**U5 small nuclear ribonucleoprotein 40 kDa protein (Snrnp40) in Mus musculus [Q6PE01] (entries 1 to 179 of 358)**

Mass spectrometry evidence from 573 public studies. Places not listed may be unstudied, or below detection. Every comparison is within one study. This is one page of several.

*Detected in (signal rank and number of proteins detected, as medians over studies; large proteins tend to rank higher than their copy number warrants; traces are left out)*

• spermatocytes: #550 of 7000 (1 study)
• cerebral microvessels: #320 of 2300 (1 study)
• forebrain excitatory neurons: #470 of 4700 (1 study)
• inhibitory forebrain neurons: #430 of 3800 (1 study)
• spleen T cells: #410 of 3300 (1 study)
• retinal progenitor cells: #540 of 4700 (1 study)
• small cell lung cancer cells: #610 of 5700 (1 study)
• blood progenitor cells: #760 of 8300 (1 study)
• Ba/F3 cells: #620 of 4900 (3 studies, 450 to 1100)
• pluripotent stem cells: #740 of 7000 (1 study)
• T cells: #720 of 6100 (3 studies, 620 to 1200)
• CD8+ T cells: #760 of 6500 (15 studies, middle half 730 to 950)
• induced regulatory T cells: #580 of 3800 (1 study)
• thymus: #840 of 7800 (3 studies, 680 to 1700)
• spermatogonia: #740 of 5900 (2 studies, 490 to 990)
• bone marrow pro/pre-B cells: #620 of 4200 (1 study)
• hepatoma cells: #910 of 8600 (1 study)
• round spermatids: #790 of 6100 (2 studies, 560 to 1000)
• head: #770 of 5800 (1 study)
• posterior presomitic mesoderm: #880 of 7400 (1 study)
• pre-B cells: #560 of 3000 (2 studies, 370 to 760)
• B cells: #810 of 6000 (3 studies, 720 to 2000)
• activated B cells: #930 of 7800 (2 studies, 810 to 1000)
• spleen B cells: #810 of 5900 (2 studies, 810 to 820)
• kidney medullary cells: #690 of 4200 (1 study)
• lymph node T cells: #910 of 7000 (1 study)
• spinal cord macrophages: #1000 of 8400 (1 study)
• anterior presomitic mesoderm: #950 of 7500 (1 study)
• somites: #970 of 7500 (1 study)
• hematopoietic progenitor cells: #930 of 6600 (1 study)
• γδT17 cells: #900 of 6100 (1 study)
• ovary: #1000 of 6900 (2 studies, 780 to 1200)
• lineage-negative bone marrow cells: #770 of 4000 (1 study)
• Th17 cells: #840 of 4600 (2 studies, 820 to 860)
• glomerular endothelial cells: #790 of 4000 (1 study)
• AML cells: #940 of 5600 (1 study)
• natural killer cells: #850 of 4600 (2 studies, 800 to 900)
• CD4+ T cells: #980 of 6100 (9 studies, middle half 940 to 1000)
• gastruloids: #910 of 5000 (1 study)
• bone marrow inflammatory monocytes: #1100 of 6700 (1 study)
• preCFU-E bone marrow progenitors: #880 of 4400 (1 study)
• naive CD8+ T cells: #910 of 4700 (2 studies, 450 to 1400)
• embryo: #1000 of 5700 (1 study)
• mesangial cells: #800 of 3500 (1 study)
• BV-2 cells: #1100 of 6000 (5 studies, 860 to 1200)
• blood basophils: #840 of 3700 (1 study)
• cytotoxic T cells: #1100 of 6600 (5 studies, 820 to 1200)
• primary myoblasts: #980 of 5000 (2 studies, 640 to 1300)
• neural progenitor cells: #950 of 4600 (2 studies, 760 to 1100)
• GT1-7 cells: #920 of 4200 (1 study)
• LM3 cells: #1100 of 5800 (1 study)
• rod photoreceptors: #470 of 1100 (1 study)
• preMegE bone marrow progenitors: #940 of 4200 (1 study)
• IMG microglial cells: #1300 of 7700 (2 studies, 940 to 1600)
• embryonic stem cells: #1000 of 4900 (26 studies, middle half 870 to 1400)
• intestinal epithelial cells: #1200 of 7300 (1 study)
• glomeruli: #1400 of 9700 (1 study)
• mast cells: #1200 of 6600 (1 study)
• podocytes: #1100 of 5500 (2 studies, 1000 to 1200)
• bone marrow monocytes: #960 of 4100 (1 study)
• immortalized macrophages: #1100 of 4900 (1 study)
• marginal zone B cells: #1100 of 4900 (1 study)
• pancreatic epithelial cells: #1100 of 5400 (1 study)
• kidney glomerulus: #1400 of 8800 (1 study)
• splenic marginal zone B cells: #1100 of 4900 (1 study)
• cortical neurons: #1200 of 5800 (6 studies, 1100 to 3900)
• naive CD4+ T cells: #900 of 3500 (4 studies, 700 to 1600)
• mIMCD-3 cells: #1100 of 5100 (2 studies, 620 to 1600)
• neural stem cells: #980 of 4000 (3 studies, 710 to 990)
• muscle stem cells: #1200 of 5900 (2 studies, 700 to 1700)
• cortical thymic epithelial cells: #870 of 2900 (1 study)
• neural retina: #1300 of 6200 (2 studies, 1200 to 1400)
• microglia: #1200 of 5600 (10 studies, middle half 960 to 1500)
• cortical neurons (Mus musculus with West Nile virus): #1200 of 4800 (1 study)
• Neuro-2a cells: #1200 of 5200 (4 studies, 980 to 1500)
• neuroblastoma tumor: #1500 of 8200 (2 studies, 970 to 2000)
• neocortex: #1200 of 5100 (1 study)
• splenic red pulp macrophages: #1300 of 6400 (1 study)
• Y1 cells: #980 of 3400 (1 study)
• tail tendon: #820 of 2300 (1 study)
• activated CD4+ T cells: #1200 of 4600 (2 studies, 900 to 1400)
• primary neurons: #1600 of 9200 (1 study)
• spleen: #1400 of 6600 (11 studies, middle half 990 to 1800)
• cultured microglia: #1500 of 7000 (1 study)
• dorsal root ganglion macrophages: #750 of 1900 (1 study)
• T-cell blasts: #1100 of 4100 (1 study)
• CGR8 cells: #1300 of 6000 (1 study)
• CLU177 cells: #1100 of 4100 (1 study)
• splenic CD4+ T cells: #720 of 1700 (1 study)
• Pfa1 cells: #1100 of 4100 (1 study)
• iKras PDAC cells: #1300 of 5100 (1 study)
• embryo head: #1500 of 7400 (1 study)
• osteoclasts: #1000 of 3400 (1 study)
• lung adenocarcinoma cells: #1300 of 5500 (1 study)
• fibroblasts: #1400 of 6400 (2 studies, 790 to 2100)
• RAW264.7 cells: #1300 of 5100 (4 studies, 1000 to 2500)
• activated T cells: #860 of 2300 (1 study)
• cecal submucosal edema: #830 of 2100 (1 study)
• colon epithelium (Mus musculus with Citrobacter rodentium): #1500 of 6300 (1 study)
• MEF cells: #1300 of 5100 (1 study)
• colon (Mus musculus with Citrobacter rodentium): #1300 of 4700 (1 study)
• NCU10K cells: #1100 of 3600 (1 study)
• MutuDC cells: #1500 of 6400 (1 study)
• leukemia stem cells: #1500 of 6100 (2 studies, 1000 to 1900)
• embryonic cerebral cortex: #1500 of 6200 (2 studies, 1300 to 1700)
• lung neutrophils: #1200 of 4200 (1 study)
• EpH4 cells: #820 of 1800 (1 study)
• bone marrow neutrophils: #1200 of 4000 (3 studies, 1200 to 1300)
• AML12 cells: #1200 of 4100 (3 studies, 930 to 1700)
• cortical GFP-negative cells: #1200 of 3900 (2 studies, 1100 to 1300)
• lung tumor: #1400 of 5000 (2 studies, 810 to 1900)
• LSK hematopoietic stem and progenitor cells: #760 of 1500 (1 study)
• spinal cord stem cell cultures: #1400 of 4900 (1 study)
• hepatocytes: #1600 of 6600 (3 studies, 1500 to 1800)
• B16-F10 cells: #1700 of 7400 (1 study)
• NIH-3T3 cells: #1400 of 4900 (7 studies, 1100 to 1800)
• fetal liver HSPCs: #1200 of 3800 (1 study)
• Hepa 1-6 cells: #1600 of 6100 (2 studies, 1400 to 1800)
• Hoxb8 progenitor cells: #1400 of 4800 (1 study)
• calvaria: #1400 of 4600 (1 study)
• retina: #1300 of 4400 (13 studies, middle half 850 to 1600)
• C2C12 myotubes: #1500 of 5400 (2 studies, 1400 to 1600)
• immortalized bone marrow-derived macrophages: #1400 of 4400 (5 studies, 710 to 2100)
• cancer-associated fibroblasts: #1500 of 5500 (1 study)
• lung fibroblasts: #1800 of 7100 (1 study)
• mammary tumor cells: #1100 of 2800 (2 studies, 700 to 1500)
• embryonic fibroblasts: #1500 of 5300 (24 studies, middle half 930 to 2000)
• femur: #1700 of 6200 (1 study)
• colon epithelial cells: #1400 of 4700 (5 studies, 960 to 1700)
• blood myeloid cells: #1600 of 6000 (1 study)
• LLC cells: #1600 of 5500 (1 study)
• pancreatic cancer cells: #1800 of 7100 (1 study)
• lung tumor-derived cells: #910 of 1800 (1 study)
• liver endothelial cells: #1400 of 4100 (1 study)
• blastocyst: #1400 of 4300 (4 studies, 900 to 2100)
• dentate gyrus granule cell layer: #1300 of 3700 (1 study)
• testis: #1700 of 5900 (7 studies, 980 to 2300)
• N9 microglia: #1800 of 6300 (1 study)
• J774A.1 cells: #1700 of 5900 (1 study)
• liver-recruited macrophages: #1500 of 4600 (1 study)
• 3T3-L1 adipocytes: #1200 of 3000 (1 study)
• bone marrow: #1500 of 4400 (4 studies, 800 to 1800)
• Hoxb8-FL cells: #1100 of 2600 (1 study)
• intestinal organoids: #1500 of 4600 (3 studies, 950 to 1600)
• pelvis: #1700 of 6100 (1 study)
• NSC-34 cells: #1800 of 6300 (1 study)
• macrophages: #1700 of 5500 (2 studies, 1500 to 1900)
• astrocytes: #1900 of 6800 (2 studies, 1600 to 2200)
• gastric epithelial cells: #1500 of 4400 (1 study)
• cardiac outflow tract: #1800 of 6200 (1 study)
• activated splenocytes: #1700 of 5000 (1 study)
• reprogrammed hepatocytes: #1400 of 3800 (1 study)
• forearm bone: #1900 of 6400 (1 study)
• preosteoclasts: #1800 of 5600 (1 study)
• back skin: #1400 of 3600 (1 study)
• cortical cultures (Mus musculus with Human alphaherpesvirus 1): #1500 of 4100 (1 study)
• cecum: #1500 of 4200 (1 study)
• C2C12 cells: #1900 of 6100 (2 studies, 1600 to 2200)
• large intestine: #2100 of 7300 (1 study)
• bone marrow-derived macrophages: #1900 of 6100 (9 studies, middle half 1600 to 2100)
• tenocytes: #1900 of 6200 (1 study)
• cortical cultures: #1600 of 4200 (1 study)
• colon absorptive progenitor cells: #1000 of 1600 (1 study)
• colon crypt stem cells: #990 of 1600 (1 study)
• MIN6 cells: #1900 of 5600 (2 studies, 1400 to 2400)
• brainstem: #1800 of 5000 (2 studies, 1200 to 2300)
• Paneth cells: #1700 of 4600 (1 study)
• ileum: #2000 of 6100 (1 study)
• jejunum: #2100 of 6700 (2 studies, 1100 to 3000)
• Paneth cells (Mus musculus with Salmonella enterica): #1700 of 4600 (1 study)
• glomerulus: #1800 of 5100 (4 studies, 1500 to 2200)
• thoracic aorta: #2200 of 7900 (1 study)
• paw skin: #2200 of 6900 (2 studies, 1600 to 2700)
• cerebellum: #1900 of 5500 (9 studies, middle half 1400 to 2200)
• peritoneal exudate cells: #1800 of 4700 (1 study)
• Hoxb8-derived macrophages: #1900 of 5100 (2 studies, 1600 to 2100)
• sublingual gland: #1600 of 3900 (1 study)
• small intestine: #2000 of 6000 (2 studies, 1700 to 2400)
• tibialis anterior muscle: #1500 of 3000 (1 study)